Human Calu-3 lung adenocarcinoma cells three days after alpha-variant SARS-CoV-2 infection versus uninfected cells (1 to 174 of 349)

Calu-3 airway epithelial cancer cells were exposed for two hours to live SARS-CoV-2 of the alpha (B.1.1.7) variant, washed, and cultured for three days. Uninfected cells grown alongside them served as the reference. Alpha was one of the first widely spreading variants and carries spike mutations that increase transmissibility.

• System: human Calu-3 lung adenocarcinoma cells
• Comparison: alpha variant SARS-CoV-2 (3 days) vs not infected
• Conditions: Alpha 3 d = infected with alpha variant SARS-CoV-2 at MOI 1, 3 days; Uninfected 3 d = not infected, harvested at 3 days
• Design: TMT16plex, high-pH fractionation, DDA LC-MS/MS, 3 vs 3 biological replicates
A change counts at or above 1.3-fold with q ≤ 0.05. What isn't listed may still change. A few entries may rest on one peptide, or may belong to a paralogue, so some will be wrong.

Of 8604 proteins tested, 187 were higher and 162 lower in “Alpha 3 d” than in “Uninfected 3 d”.

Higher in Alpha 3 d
• SLC15A3, Solute carrier family 15 member 3 [8.9-fold, 3/3 agree, q=1e-06]
• OAS2, 2'-5'-oligoadenylate synthase 2 [5.7-fold, 3/3 agree, q=2e-07]
• TRIM22, E3 ubiquitin-protein ligase TRIM22 [5-fold, 3/3 agree, q=8e-07]
• IFI44, Interferon-induced protein 44 [4.9-fold, 3/3 agree, q=2e-07]
• OAS1, 2'-5'-oligoadenylate synthase 1 [4.8-fold, 3/3 agree, q=4e-07]
• CMPK2, UMP-CMP kinase 2, mitochondrial [4.7-fold, 3/3 agree, q=1e-06]
• MX2, Interferon-induced GTP-binding protein Mx2 [4.5-fold, 3/3 agree, q=2e-07]
• IFIT2, Interferon-induced protein with tetratricopeptide repeats 2 [4.5-fold, 3/3 agree, q=2e-07]
• IFIT3, Interferon-induced protein with tetratricopeptide repeats 3 [4.5-fold, 3/3 agree, q=3e-07]
• IFIT1, Antiviral innate immune response effector IFIT1 [4.3-fold, 3/3 agree, q=3e-07]
• ISG15, Ubiquitin-like protein ISG15 [4.1-fold, 3/3 agree, q=4e-07]
• MX1, Interferon-induced GTP-binding protein Mx1 [4.1-fold, 3/3 agree, q=2e-07]
• IFIH1, Interferon-induced helicase C domain-containing protein 1 [4-fold, 3/3 agree, q=2e-07]
• USP18, Ubl carboxyl-terminal hydrolase 18 [3.7-fold, 3/3 agree, q=4e-07]
• DDX60, Probable ATP-dependent RNA helicase DDX60 [3.7-fold, 3/3 agree, q=4e-07]
• CLTRN, Collectrin [3.5-fold, 3/3 agree, q=3e-07]
• HERC5, E3 ISG15--protein ligase HERC5 [3.5-fold, 3/3 agree, q=9e-07]
• IFI44L, Interferon-induced protein 44-like [3.4-fold, 3/3 agree, q=4e-07]
• BST2, Bone marrow stromal antigen 2 [3.2-fold, 3/3 agree, q=3e-06]
• RSAD2, S-adenosylmethionine-dependent nucleotide dehydratase RSAD2 [3.2-fold, 3/3 agree, q=4e-07]
• EPSTI1, Epithelial-stromal interaction protein 1 [3.2-fold, 3/3 agree, q=4e-07]
• UBE2L6, Ubiquitin/ISG15-conjugating enzyme E2 L6 [3.1-fold, 3/3 agree, q=9e-07]
• DHX58, ATP-dependent RNA helicase DHX58 [3.1-fold, 3/3 agree, q=9e-06]
• OASL, 2'-5'-oligoadenylate synthase-like protein [3-fold, 3/3 agree, q=4e-07]
• IFI16, Gamma-interferon-inducible protein 16 [2.9-fold, 3/3 agree, q=8e-07]
• ISG20, Interferon-stimulated gene 20 kDa protein [2.8-fold, 3/3 agree, q=4e-07]
• OAS3, 2'-5'-oligoadenylate synthase 3 [2.8-fold, 3/3 agree, q=4e-07]
• HELZ2, 3'-5' exoribonuclease HELZ2 [2.8-fold, 3/3 agree, q=6e-07]
• GBP4, Guanylate-binding protein 4 [2.8-fold, 3/3 agree, q=1e-06]
• SP110, Sp110 nuclear body protein [2.7-fold, 3/3 agree, q=6e-07]
• IDO1, Indoleamine 2,3-dioxygenase 1 [2.7-fold, 3/3 agree, q=7e-06]
• DDX60L, Probable ATP-dependent RNA helicase DDX60-like [2.7-fold, 3/3 agree, q=4e-07]
• CD274, Programmed cell death 1 ligand 1 [2.7-fold, 3/3 agree, q=4e-07]
• IRF9, Interferon regulatory factor 9 [2.7-fold, 3/3 agree, q=2e-06]
• STAT1, Signal transducer and activator of transcription 1-alpha/beta [2.7-fold, 3/3 agree, q=6e-07]
• ENO3, Beta-enolase [2.6-fold, 3/3 agree, q=0.002]
• TRIM14, Tripartite motif-containing protein 14 [2.6-fold, 3/3 agree, q=2e-05]
• PARP10, Protein mono-ADP-ribosyltransferase PARP10 [2.6-fold, 3/3 agree, q=1e-06]
• LGALS9, Galectin-9 [2.6-fold, 3/3 agree, q=0.0003]
• LAMP3, Lysosome-associated membrane glycoprotein 3 [2.6-fold, 3/3 agree, q=6e-07]
• RIGI, Antiviral innate immune response receptor RIG-I [2.6-fold, 3/3 agree, q=6e-07]
• HLA-B, HLA class I histocompatibility antigen, B alpha chain [2.5-fold, 3/3 agree, q=3e-06]
• GBP1, Guanylate-binding protein 1 [2.5-fold, 3/3 agree, q=6e-07]
• TRANK1, TPR and ankyrin repeat-containing protein 1 [2.5-fold, 3/3 agree, q=1e-06]
• DTX3L, E3 ubiquitin-protein ligase DTX3L [2.4-fold, 3/3 agree, q=1e-06]
• TAP1, Antigen peptide transporter 1 [2.4-fold, 3/3 agree, q=7e-06]
• TAPBP, Tapasin [2.3-fold, 3/3 agree, q=2e-05]
• GSDMB, Gasdermin-B [2.2-fold, 3/3 agree, q=2e-05]
• SP100, Nuclear autoantigen Sp-100 [2.2-fold, 3/3 agree, q=2e-05]
• SAMD9L, Sterile alpha motif domain-containing protein 9-like [2.2-fold, 3/3 agree, q=2e-06]
• IFI35, Interferon-induced 35 kDa protein [2.2-fold, 3/3 agree, q=8e-06]
• STAT2, Signal transducer and activator of transcription 2 [2.2-fold, 3/3 agree, q=4e-06]
• SAMD9, Sterile alpha motif domain-containing protein 9 [2.2-fold, 3/3 agree, q=1e-06]
• CIMAP1B, Ciliary microtubule associated protein 1B [2.2-fold, 3/3 agree, q=4e-06]
• PARP9, Protein mono-ADP-ribosyltransferase PARP9 [2.2-fold, 3/3 agree, q=3e-06]
• IFIT5, Interferon-induced protein with tetratricopeptide repeats 5 [2.2-fold, 3/3 agree, q=1e-06]
• XAF1, XIAP-associated factor 1 [2.2-fold, 3/3 agree, q=1e-06]
• HLA-F, HLA class I histocompatibility antigen, alpha chain F [2.1-fold, 3/3 agree, q=9e-06]
• SAMHD1, Deoxynucleoside triphosphate triphosphohydrolase SAMHD1 [2.1-fold, 3/3 agree, q=1e-06]
• CLCNKB, Chloride channel protein ClC-Kb [2.1-fold, 3/3 agree, q=1e-06]
• ZBP1, Z-DNA-binding protein 1 [2.1-fold, 3/3 agree, q=9e-06]
• TYMP, Thymidine phosphorylase [2.1-fold, 3/3 agree, q=4e-06]
• NT5C3A, Cytosolic 5'-nucleotidase 3A [2.1-fold, 3/3 agree, q=2e-06]
• HERC6, Probable E3 ubiquitin-protein ligase HERC6 [2.1-fold, 3/3 agree, q=4e-06]
• PARP12, Protein mono-ADP-ribosyltransferase PARP12 [2-fold, 3/3 agree, q=1e-05]
• TRIM21, E3 ubiquitin-protein ligase TRIM21 [2-fold, 3/3 agree, q=2e-06]
• COX7C, Cytochrome c oxidase subunit 7C, mitochondrial [2-fold, 3/3 agree, q=0.0005]
• PARP14, Protein mono-ADP-ribosyltransferase PARP14 [2-fold, 3/3 agree, q=2e-06]
• IRF7, Interferon regulatory factor 7 [2-fold, 3/3 agree, q=1e-05]
• RNF213, E3 ubiquitin-protein ligase RNF213 [2-fold, 3/3 agree, q=3e-06]
• APOL6, Apolipoprotein L6 [2-fold, 3/3 agree, q=9e-06]
• TNFSF10, Tumor necrosis factor ligand superfamily member 10 [1.9-fold, 3/3 agree, q=4e-06]
• PLAUR, Urokinase plasminogen activator surface receptor [1.9-fold, 3/3 agree, q=0.0002]
• FBXO6, F-box only protein 6 [1.9-fold, 3/3 agree, q=7e-05]
• PTP4A2, Protein tyrosine phosphatase type IVA 2 [1.9-fold, 3/3 agree, q=0.02]
• TAP2, Antigen peptide transporter 2 [1.9-fold, 3/3 agree, q=6e-06]
• TREX1, Three-prime repair exonuclease 1 [1.9-fold, 3/3 agree, q=0.0002]
• PML, Protein PML [1.9-fold, 3/3 agree, q=4e-06]
• EIF2AK2, Interferon-induced, double-stranded RNA-activated protein kinase [1.9-fold, 3/3 agree, q=8e-06]
• ZCCHC2, Zinc finger CCHC domain-containing protein 2 [1.9-fold, 3/3 agree, q=1e-05]
• LAP3, Cytosol aminopeptidase [1.9-fold, 3/3 agree, q=4e-06]
• CNBP, CCHC-type zinc finger nucleic acid binding protein [1.9-fold, 3/3 agree, q=0.007]
• B2M, Beta-2-microglobulin [1.9-fold, 3/3 agree, q=6e-06]
• GNB1, Guanine nucleotide-binding protein G(I)/G(S)/G(T) subunit beta-1 [1.8-fold, 3/3 agree, q=0.02]
• IFRD1, Interferon-related developmental regulator 1 [1.8-fold, 3/3 agree, q=5e-06]
• RBX1, E3 ubiquitin-protein ligase RBX1 [1.8-fold, 3/3 agree, q=0.005]
• BTC, Probetacellulin [1.8-fold, 3/3 agree, q=0.0004]

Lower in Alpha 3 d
• TMBIM6, Bax inhibitor 1 [3.4-fold, 3/3 agree, q=9e-07]
• SMIM24, Small integral membrane protein 24 [2.9-fold, 3/3 agree, q=9e-07]
• PAH, Phenylalanine-4-hydroxylase [2.5-fold, 3/3 agree, q=8e-06]
• TCN1, Transcobalamin-1 [2.1-fold, 3/3 agree, q=4e-05]
• EGR1, Early growth response protein 1 [2.1-fold, 3/3 agree, q=1e-05]
• BCAS1, Breast carcinoma-amplified sequence 1 [2-fold, 3/3 agree, q=2e-06]
• ASF1B, Histone chaperone ASF1B [2-fold, 3/3 agree, q=7e-05]
• TFCP2L1, Transcription factor CP2-like protein 1 [1.8-fold, 3/3 agree, q=9e-05]
• GJB1, Gap junction beta-1 protein [1.8-fold, 3/3 agree, q=0.0002]
• IFNAR1, Interferon alpha/beta receptor 1 [1.8-fold, 3/3 agree, q=1e-05]
• SMIM22, Small integral membrane protein 22 [1.8-fold, 3/3 agree, q=9e-05]
• ANXA13, Annexin A13 [1.8-fold, 3/3 agree, q=4e-05]
• TNFRSF10D, Tumor necrosis factor receptor superfamily member 10D [1.8-fold, 3/3 agree, q=3e-05]
• ABRACL, Costars family protein ABRACL [1.7-fold, 3/3 agree, q=0.01]
• VAV3, Guanine nucleotide exchange factor VAV3 [1.7-fold, 3/3 agree, q=4e-05]
• SLC3A1, Amino acid transporter heavy chain SLC3A1 [1.7-fold, 3/3 agree, q=3e-05]
• SCD, Stearoyl-CoA desaturase [1.7-fold, 3/3 agree, q=5e-05]
• PRSS33, Serine protease 33 [1.7-fold, 3/3 agree, q=2e-05]
• LYZ, Lysozyme C [1.7-fold, 3/3 agree, q=1e-05]
• OLFM4, Olfactomedin-4 [1.7-fold, 3/3 agree, q=2e-05]
• MAGED1, Melanoma-associated antigen D1 [1.7-fold, 3/3 agree, q=0.0003]
• PIGR, Polymeric immunoglobulin receptor [1.6-fold, 3/3 agree, q=2e-05]
• CYP27A1, Sterol 26-hydroxylase, mitochondrial [1.6-fold, 3/3 agree, q=9e-05]
• SPP1, Osteopontin [1.6-fold, 3/3 agree, q=2e-05]
• ITM2A, Integral membrane protein 2A [1.6-fold, 3/3 agree, q=0.002]
• ACE2, Angiotensin-converting enzyme 2 [1.6-fold, 3/3 agree, q=0.0004]
• SERF2, Small EDRK-rich factor 2 [1.6-fold, 3/3 agree, q=0.0003]
• TGOLN2, Trans-Golgi network integral membrane protein 2 [1.6-fold, 3/3 agree, q=2e-05]
• GPAM, Glycerol-3-phosphate acyltransferase 1, mitochondrial [1.6-fold, 3/3 agree, q=0.005]
• TMPRSS4, Transmembrane protease serine 4 [1.6-fold, 3/3 agree, q=2e-05]
• MMP7, Matrilysin [1.6-fold, 3/3 agree, q=0.0002]
• SLC44A4, Choline transporter-like protein 4 [1.6-fold, 3/3 agree, q=3e-05]
• WBP2, WW domain-binding protein 2 [1.5-fold, 3/3 agree, q=3e-05]
• SDC1, Syndecan-1 [1.5-fold, 3/3 agree, q=4e-05]
• MUC5AC, Mucin-5AC [1.5-fold, 3/3 agree, q=3e-05]
• CFTR, Cystic fibrosis transmembrane conductance regulator [1.5-fold, 3/3 agree, q=4e-05]
• ABI3BP, Target of Nesh-SH3 [1.5-fold, 3/3 agree, q=0.0002]
• SERPINA4, Kallistatin [1.5-fold, 3/3 agree, q=5e-05]
• PLEKHB1, Pleckstrin homology domain-containing family B member 1 [1.5-fold, 3/3 agree, q=0.0003]
• ALDOB, Fructose-bisphosphate aldolase B [1.5-fold, 3/3 agree, q=0.0008]
• TPPP3, Tubulin polymerization-promoting protein family member 3 [1.5-fold, 3/3 agree, q=4e-05]
• FGFBP1, Fibroblast growth factor-binding protein 1 [1.5-fold, 3/3 agree, q=0.001]
• MME, Neprilysin [1.5-fold, 3/3 agree, q=8e-05]
• PAM, Peptidyl-glycine alpha-amidating monooxygenase [1.5-fold, 3/3 agree, q=4e-05]
• FXYD2, Sodium/potassium-transporting ATPase subunit gamma [1.5-fold, 3/3 agree, q=0.0002]
• PPP1R1B, Protein phosphatase 1 regulatory subunit 1B [1.5-fold, 3/3 agree, q=0.0005]
• TIMM17A, Mitochondrial import inner membrane translocase subunit Tim17-A [1.5-fold, 3/3 agree, q=0.0006]
• CD63, CD63 antigen [1.5-fold, 3/3 agree, q=5e-05]
• TIMP2, Metalloproteinase inhibitor 2 [1.5-fold, 3/3 agree, q=0.002]
• SLC12A2, Solute carrier family 12 member 2 [1.5-fold, 3/3 agree, q=5e-05]
• PJA1, E3 ubiquitin-protein ligase Praja-1 [1.5-fold, 3/3 agree, q=0.0006]
• WDR54, WD repeat-containing protein 54 [1.5-fold, 3/3 agree, q=0.0007]
• MLPH, Melanophilin [1.5-fold, 3/3 agree, q=0.0002]
• C14orf119, Uncharacterized protein C14orf119 [1.5-fold, 3/3 agree, q=6e-05]
• AKR1C2, Aldo-keto reductase family 1 member C2 [1.5-fold, 3/3 agree, q=0.0001]
• CLDN10, Claudin-10 [1.5-fold, 3/3 agree, q=0.0001]
• PAIP2B, Polyadenylate-binding protein-interacting protein 2B [1.5-fold, 3/3 agree, q=6e-05]
• LTBP1, Latent-transforming growth factor beta-binding protein 1 [1.5-fold, 3/3 agree, q=0.0001]
• MGAM2, Probable maltase-glucoamylase 2 [1.5-fold, 3/3 agree, q=0.0003]
• ZNF460, Zinc finger protein 460 [1.4-fold, 3/3 agree, q=0.0004]
• GPNMB, Transmembrane glycoprotein NMB [1.4-fold, 3/3 agree, q=8e-05]
• PDZK1IP1, PDZK1-interacting protein 1 [1.4-fold, 3/3 agree, q=0.0003]
• DNAH5, Dynein axonemal heavy chain 5 [1.4-fold, 3/3 agree, q=0.02]
• ANPEP, Aminopeptidase N [1.4-fold, 3/3 agree, q=0.0003]
• CXCL6, C-X-C motif chemokine 6 [1.4-fold, 3/3 agree, q=0.0001]
• SDC4, Syndecan-4 [1.4-fold, 3/3 agree, q=0.0002]
• FBP2, Fructose-1,6-bisphosphatase isozyme 2 [1.4-fold, 3/3 agree, q=0.002]
• SNCA, Alpha-synuclein [1.4-fold, 3/3 agree, q=0.0005]
• ARL4C, ADP-ribosylation factor-like protein 4C [1.4-fold, 3/3 agree, q=0.0002]
• RNF128, E3 ubiquitin-protein ligase RNF128 [1.4-fold, 3/3 agree, q=0.05]
• PNMA2, Paraneoplastic antigen Ma2 [1.4-fold, 3/3 agree, q=0.02]
• KLHDC2, Kelch domain-containing protein 2 [1.4-fold, 3/3 agree, q=9e-05]
• GM2A, Ganglioside GM2 activator [1.4-fold, 3/3 agree, q=0.0002]
• MLF1, Myeloid leukemia factor 1 [1.4-fold, 3/3 agree, q=0.0001]
• SCOC, Short coiled-coil protein [1.4-fold, 3/3 agree, q=0.0003]
• UPK1B, Uroplakin-1b [1.4-fold, 3/3 agree, q=0.0008]
• DNAJC15, DnaJ homolog subfamily C member 15 [1.4-fold, 3/3 agree, q=0.006]
• CRYM, Ketimine reductase mu-crystallin [1.4-fold, 3/3 agree, q=0.0002]
• ITM2C, Integral membrane protein 2C [1.4-fold, 3/3 agree, q=0.0003]
• TC2N, Tandem C2 domains nuclear protein [1.4-fold, 3/3 agree, q=0.002]
• PSRC1, Proline/serine-rich coiled-coil protein 1 [1.4-fold, 3/3 agree, q=0.0003]
• CLU, Clusterin [1.4-fold, 3/3 agree, q=0.0004]
• NPC2, NPC intracellular cholesterol transporter 2 [1.4-fold, 3/3 agree, q=0.0006]
• SLCO4C1, Solute carrier organic anion transporter family member 4C1 [1.4-fold, 3/3 agree, q=0.001]
• NEO1, Neogenin [1.4-fold, 3/3 agree, q=0.0005]
• HELLS, Lymphoid-specific helicase [1.4-fold, 3/3 agree, q=0.0004]
• NCOA4, Nuclear receptor coactivator 4 [1.4-fold, 3/3 agree, q=0.0002]

The rise is a broad antiviral interferon program: OAS enzymes, MX GTPases, IFITs, ISG15 and its regulator USP18, IRF7, and the viral RNA sensors IFIH1, DHX58 and TLR3. Among the decreases are secretory epithelial proteins such as lysozyme, PIGR, OLFM4 and the chemokines CXCL5 and CXCL6, and ACE2 is modestly lower.